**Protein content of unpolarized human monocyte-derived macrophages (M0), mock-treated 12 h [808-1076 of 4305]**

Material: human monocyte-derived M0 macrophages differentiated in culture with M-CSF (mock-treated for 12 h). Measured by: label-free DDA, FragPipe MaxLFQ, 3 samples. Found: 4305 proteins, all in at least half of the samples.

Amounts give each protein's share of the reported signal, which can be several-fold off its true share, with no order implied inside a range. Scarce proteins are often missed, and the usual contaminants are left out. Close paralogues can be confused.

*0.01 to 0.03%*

| symbol | protein name |
| --- | --- |
| ACAA1 | 3-ketoacyl-CoA thiolase, peroxisomal |
| ACADM | Medium-chain specific acyl-CoA dehydrogenase, mitochondrial |
| ACOT13 | Acyl-coenzyme A thioesterase 13 |
| ACOT9 | Acyl-coenzyme A thioesterase 9, mitochondrial |
| ACSL3 | Fatty acid CoA ligase Acsl3 |
| ACTG1 | Actin, cytoplasmic 2 |
| ADGRE5 | Adhesion G protein-coupled receptor E5 |
| AIMP2 | Aminoacyl tRNA synthase complex-interacting multifunctional protein 2 |
| ANXA11 | Annexin A11 |
| AP2S1 | AP-2 complex subunit sigma |
| AP3D1 | AP-3 complex subunit delta-1 |
| APEH | Acylamino-acid-releasing enzyme |
| ARF6 | ADP-ribosylation factor 6 |
| ARHGAP25 | Rho GTPase-activating protein 25 |
| ASPH | Aspartyl/asparaginyl beta-hydroxylase |
| ATP1B3 | Sodium/potassium-transporting ATPase subunit beta-3 |
| ATP2B4 | Plasma membrane calcium-transporting ATPase 4 |
| ATP6V0D2 | V-type proton ATPase subunit d 2 |
| ATP6V1D | V-type proton ATPase subunit D |
| BANF1 | Barrier-to-autointegration factor |
| BID | BH3-interacting domain death agonist |
| BLVRA | Biliverdin reductase A |
| BSG | Basigin |
| CAPN2 | Calpain-2 catalytic subunit |
| CAST | Calpastatin |
| CBR1 | Carbonyl reductase [NADPH] 1 |
| CCDC88A | Girdin |
| CD151 | CD151 antigen |
| CD2AP | CD2-associated protein |
| CDC37 | Hsp90 co-chaperone Cdc37 |
| CDV3 | Protein CDV3 homolog |
| CHI3L1 | Chitinase-3-like protein 1 |
| CHMP4B | Charged multivesicular body protein 4b |
| CLCN7 | H(+)/Cl(-) exchange transporter 7 |
| CLTB | Clathrin light chain B |
| COMMD2 | COMM domain-containing protein 2 |
| COPA | Coatomer subunit alpha |
| COPG1 | Coatomer subunit gamma-1 |
| COPS2 | COP9 signalosome complex subunit 2 |
| COPZ1 | Coatomer subunit zeta-1 |
| COX6A1 | Cytochrome c oxidase subunit 6A1, mitochondrial |
| CPNE3 | Copine-3 |
| CSRP1 | Cysteine and glycine-rich protein 1 |
| CTSK | Cathepsin K |
| CYB5B | Cytochrome b5 type B |
| CYCS | Cytochrome c |
| CYFIP1 | Cytoplasmic FMR1-interacting protein 1 |
| CYRIB | CYFIP-related Rac1 interactor B |
| DCTN2 | Dynactin subunit 2 |
| DDX41 | Probable ATP-dependent RNA helicase DDX41 |
| DHX9 | ATP-dependent RNA helicase A |
| DLAT | Dihydrolipoyllysine-residue acetyltransferase component of pyruvate dehydrogenase complex, mitochondrial |
| DNAJC3 | DnaJ homolog subfamily C member 3 |
| DNAJC5 | DnaJ homolog subfamily C member 5 |
| DNASE2 | Deoxyribonuclease-2-alpha |
| DNM2 | Dynamin-2 |
| DOCK7 | Dedicator of cytokinesis protein 7 |
| DYNLL1 | Dynein light chain 1, cytoplasmic |
| DYSF | Dysferlin |
| EDF1 | Endothelial differentiation-related factor 1 |
| EIF2S1 | Eukaryotic translation initiation factor 2 subunit 1 |
| EIF2S3 | Eukaryotic translation initiation factor 2 subunit 3 |
| EIF3A | Eukaryotic translation initiation factor 3 subunit A |
| EIF3B | Eukaryotic translation initiation factor 3 subunit B |
| EMD | Emerin |
| EPB41L1 | Band 4.1-like protein 1 |
| EPB41L3 | Band 4.1-like protein 3 |
| EPRS1 | Bifunctional glutamate/proline--tRNA ligase |
| ERGIC1 | Endoplasmic reticulum-Golgi intermediate compartment protein 1 |
| ERH | Enhancer of rudimentary homolog |
| ERLIN2 | Erlin-2 |
| ESD | S-formylglutathione hydrolase |
| ETFA | Electron transfer flavoprotein subunit alpha, mitochondrial |
| FAM120A | Constitutive coactivator of PPAR-gamma-like protein 1 |
| FKBP2 | Peptidyl-prolyl cis-trans isomerase FKBP2 |
| FLII | Protein flightless-1 homolog |
| FMNL1 | Formin-like protein 1 |
| GABARAPL1 | Gamma-aminobutyric acid receptor-associated protein-like 1 |
| GARS1 | Glycine--tRNA ligase |
| GCHFR | GTP cyclohydrolase 1 feedback regulatory protein |
| GLA | Alpha-galactosidase A |
| GLIPR2 | Golgi-associated plant pathogenesis-related protein 1 |
| GLMP | Glycosylated lysosomal membrane protein |
| GLO1 | Lactoylglutathione lyase |
| GLOD4 | Glyoxalase domain-containing protein 4 |
| GLS | Glutaminase kidney isoform, mitochondrial |
| GLUL | Glutamine synthetase |
| GNA13 | Guanine nucleotide-binding protein subunit alpha-13 |
| GPD2 | Glycerol-3-phosphate dehydrogenase, mitochondrial |
| GRB2 | Growth factor receptor-bound protein 2 |
| GUSB | Beta-glucuronidase |
| HADH | Hydroxyacyl-coenzyme A dehydrogenase, mitochondrial |
| HEBP1 | Heme-binding protein 1 |
| HK1 | Hexokinase-1 |
| HMOX1 | Heme oxygenase 1 |
| HMOX2 | Heme oxygenase 2 |
| HNRNPDL | Heterogeneous nuclear ribonucleoprotein D-like |
| HNRNPH1 | Heterogeneous nuclear ribonucleoprotein H |
| HNRNPR | Heterogeneous nuclear ribonucleoprotein R |
| HNRNPUL2 | Heterogeneous nuclear ribonucleoprotein U-like protein 2 |
| HP1BP3 | Heterochromatin protein 1-binding protein 3 |
| HSPE1 | 10 kDa heat shock protein, mitochondrial |
| HUWE1 | E3 ubiquitin-protein ligase HUWE1 |
| IARS2 | Isoleucine--tRNA ligase, mitochondrial |
| ICAM1 | Intercellular adhesion molecule 1 |
| IDH3A | Isocitrate dehydrogenase [NAD] subunit alpha, mitochondrial |
| ILK | Scaffold protein ILK |
| IREB2 | Iron-responsive element-binding protein 2 |
| ITGA5 | Integrin alpha-5 |
| ITGAL | Integrin alpha-L |
| IVD | Isovaleryl-CoA dehydrogenase, mitochondrial |
| KARS1 | Lysine--tRNA ligase |
| KHSRP | Far upstream element-binding protein 2 |
| KIAA0930 | Uncharacterized protein KIAA0930 |
| KPNA4 | Importin subunit alpha-3 |
| KTN1 | Kinectin |
| KYNU | Kynureninase |
| LAMTOR4 | Ragulator complex protein LAMTOR4 |
| LAMTOR5 | Ragulator complex protein LAMTOR5 |
| LILRB2 | Leukocyte immunoglobulin-like receptor subfamily B member 2 |
| LILRB4 | Leukocyte immunoglobulin-like receptor subfamily B member 4 |
| LIMS1 | LIM and senescent cell antigen-like-containing domain protein 1 |
| LONP1 | Lon protease homolog, mitochondrial |
| LRRC25 | Leucine-rich repeat-containing protein 25 |
| LRRFIP2 | Leucine-rich repeat flightless-interacting protein 2 |
| LYN | Tyrosine-protein kinase Lyn |
| MAGT1 | Dolichyl-diphosphooligosaccharide--protein glycosyltransferase subunit MAGT1 |
| MAPK1 | Mitogen-activated protein kinase 1 |
| MARS1 | Methionine--tRNA ligase, cytoplasmic |
| MBP | Myelin basic protein |
| MCCC1 | Methylcrotonoyl-CoA carboxylase subunit alpha, mitochondrial |
| MLEC | Malectin |
| MMP9 | Matrix metalloproteinase-9 |
| MTA2 | Metastasis-associated protein MTA2 |
| MTAP | S-methyl-5'-thioadenosine phosphorylase |
| MTDH | Protein LYRIC |
| MYO9B | Unconventional myosin-IXb |
| NAGA | Alpha-N-acetylgalactosaminidase |
| NCF4 | Neutrophil cytosol factor 4 |
| NCLN | BOS complex subunit NCLN |
| NCSTN | Nicastrin |
| NDUFA13 | NADH dehydrogenase [ubiquinone] 1 alpha subcomplex subunit 13 |
| NDUFA9 | NADH dehydrogenase [ubiquinone] 1 alpha subcomplex subunit 9, mitochondrial |
| NDUFB10 | NADH dehydrogenase [ubiquinone] 1 beta subcomplex subunit 10 |
| NIBAN1 | Protein Niban 1 |
| NLN | Neurolysin, mitochondrial |
| NPEPPS | Puromycin-sensitive aminopeptidase |
| NRAS | GTPase NRas |
| NSFL1C | NSFL1 cofactor p47 |
| NUCB1 | Nucleobindin-1 |
| OGDH | 2-oxoglutarate dehydrogenase complex component E1 |
| OTUB1 | Ubiquitin thioesterase OTUB1 |
| P2RX7 | P2X purinoceptor 7 |
| PA2G4 | Proliferation-associated protein 2G4 |
| PABPC1 | Polyadenylate-binding protein 1 |
| PACSIN2 | Protein kinase C and casein kinase substrate in neurons protein 2 |
| PAK2 | Serine/threonine-protein kinase PAK 2 |
| PCYT1A | Choline-phosphate cytidylyltransferase A |
| PDHB | Pyruvate dehydrogenase E1 component subunit beta, mitochondrial |
| PDXDC1 | Pyridoxal-dependent decarboxylase domain-containing protein 1 |
| PGM2 | Phosphopentomutase |
| PICALM | Phosphatidylinositol-binding clathrin assembly protein |
| PLBD1 | Phospholipase B-like 1 |
| PLEK | Pleckstrin |
| PLXNB2 | Plexin-B2 |
| PPIF | Peptidyl-prolyl cis-trans isomerase F, mitochondrial |
| PPP2CA | Serine/threonine-protein phosphatase 2A catalytic subunit alpha isoform |
| PRDX5 | Peroxiredoxin-5, mitochondrial |
| PRKACA | cAMP-dependent protein kinase catalytic subunit alpha |
| PSMA2 | Proteasome subunit alpha type-2 |
| PSMB3 | Proteasome subunit beta type-3 |
| PSMB4 | Proteasome subunit beta type-4 |
| PSMB6 | Proteasome subunit beta type-6 |
| PSMB7 | Proteasome subunit beta type-7 |
| PSMC2 | 26S proteasome regulatory subunit 7 |
| PSMC5 | 26S proteasome regulatory subunit 8 |
| PSMD1 | 26S proteasome non-ATPase regulatory subunit 1 |
| PSMD11 | 26S proteasome non-ATPase regulatory subunit 11 |
| PSMD2 | 26S proteasome non-ATPase regulatory subunit 2 |
| PSMD3 | 26S proteasome non-ATPase regulatory subunit 3 |
| PSMD4 | 26S proteasome non-ATPase regulatory subunit 4 |
| PTBP3 | Polypyrimidine tract-binding protein 3 |
| PTPN1 | Tyrosine-protein phosphatase non-receptor type 1 |
| PTPN12 | Tyrosine-protein phosphatase non-receptor type 12 |
| PTPN6 | Tyrosine-protein phosphatase non-receptor type 6 |
| PTTG1IP | Pituitary tumor-transforming gene 1 protein-interacting protein |
| PUF60 | Poly(U)-binding-splicing factor PUF60 |
| PYGL | Glycogen phosphorylase, liver form |
| QARS1 | Glutamine--tRNA ligase |
| RAB21 | Ras-related protein Rab-21 |
| RAB31 | Ras-related protein Rab-31 |
| RAB8B | Ras-related protein Rab-8B |
| RAD23B | UV excision repair protein RAD23 homolog B |
| RALB | Ras-related protein Ral-B |
| RER1 | Protein RER1 |
| RNPEP | Aminopeptidase B |
| RPL36AL | Ribosomal protein eL42-like |
| RPS15 | Small ribosomal subunit protein uS19 |
| RUFY1 | RUN and FYVE domain-containing protein 1 |
| SACM1L | Phosphatidylinositol-3-phosphatase SAC1 |
| SAP18 | Histone deacetylase complex subunit SAP18 |
| SARNP | SAP domain-containing ribonucleoprotein |
| SASH3 | SAM and SH3 domain-containing protein 3 |
| SCARB1 | Scavenger receptor class B member 1 |
| SCO1 | Protein SCO1 homolog, mitochondrial |
| SCPEP1 | Retinoid-inducible serine carboxypeptidase |
| SDHA | Succinate dehydrogenase [ubiquinone] flavoprotein subunit, mitochondrial |
| SEC11A | Signal peptidase complex catalytic subunit SEC11A |
| SEC16A | Protein transport protein Sec16A |
| SEC31A | Protein transport protein Sec31A |
| SEC61B | Protein transport protein Sec61 subunit beta |
| SEC62 | Translocation protein SEC62 |
| SEPTIN2 | Septin-2 |
| SEPTIN6 | Septin-6 |
| SEPTIN9 | Septin-9 |
| SERBP1 | SERPINE1 mRNA-binding protein 1 |
| SH3BGRL | Adapter SH3BGRL |
| SHMT2 | Serine hydroxymethyltransferase, mitochondrial |
| SLC25A11 | Mitochondrial 2-oxoglutarate/malate carrier protein |
| SLC25A13 | Electrogenic aspartate/glutamate antiporter SLC25A13, mitochondrial |
| SLC25A20 | Mitochondrial carnitine/acylcarnitine carrier protein |
| SLC27A1 | Long-chain fatty acid transport protein 1 |
| SNRPD2 | Small nuclear ribonucleoprotein Sm D2 |
| SNX2 | Sorting nexin-2 |
| SPN | Leukosialin |
| SSR3 | Translocon-associated protein subunit gamma |
| STK10 | Serine/threonine-protein kinase 10 |
| STT3A | Dolichyl-diphosphooligosaccharide--protein glycosyltransferase subunit STT3A |
| STX4 | Syntaxin-4 |
| SUMF2 | Inactive C-alpha-formylglycine-generating enzyme 2 |
| SUN2 | SUN domain-containing protein 2 |
| SURF4 | Surfeit locus protein 4 |
| SYK | Tyrosine-protein kinase SYK |
| SYNE3 | Nesprin-3 |
| SZRD1 | SUZ RNA-binding domain-containing |
| TBC1D9B | TBC1 domain family member 9B |
| TFCP2 | Alpha-globin transcription factor CP2 |
| THRAP3 | Thyroid hormone receptor-associated protein 3 |
| TIMM44 | Mitochondrial import inner membrane translocase subunit TIM44 |
| TM9SF1 | Transmembrane 9 superfamily member 1 |
| TM9SF3 | Transmembrane 9 superfamily member 3 |
| TMCO1 | Calcium load-activated calcium channel |
| TMEM165 | Putative divalent cation/proton antiporter TMEM165 |
| TMEM43 | Transmembrane protein 43 |
| TMOD3 | Tropomodulin-3 |
| TMX3 | Protein disulfide-isomerase TMX3 |
| TOLLIP | Toll-interacting protein |
| TOMM40 | Mitochondrial import receptor subunit TOM40 homolog |
| TOR1AIP1 | Torsin-1A-interacting protein 1 |
| TPP2 | Tripeptidyl-peptidase 2 |
| TRA2B | Transformer-2 protein homolog beta |
| TRAM1 | Translocating chain-associated membrane protein 1 |
| TUBB2A | Tubulin beta-2A chain |
| U2AF2 | Splicing factor U2AF 65 kDa subunit |
| UAP1L1 | UDP-N-acetylhexosamine pyrophosphorylase-like protein 1 |
| UNC45A | Protein unc-45 homolog A |
| UQCRH | Cytochrome b-c1 complex subunit 6, mitochondrial |
| UQCRQ | Cytochrome b-c1 complex subunit 8 |
| USP5 | Ubiquitin carboxyl-terminal hydrolase 5 |
| UTRN | Utrophin |
| VAC14 | Protein VAC14 homolog |
| VAPB | Vesicle-associated membrane protein-associated protein B/C |
| VARS1 | Valine--tRNA ligase |
| VASP | Vasodilator-stimulated phosphoprotein |
| VPS29 | Vacuolar protein sorting-associated protein 29 |
| VPS35L | VPS35 endosomal protein-sorting factor-like |
| WASF2 | Actin-binding protein WASF2 |
| YWHAQ | 14-3-3 protein theta |
| ZMPSTE24 | CAAX prenyl protease 1 homolog |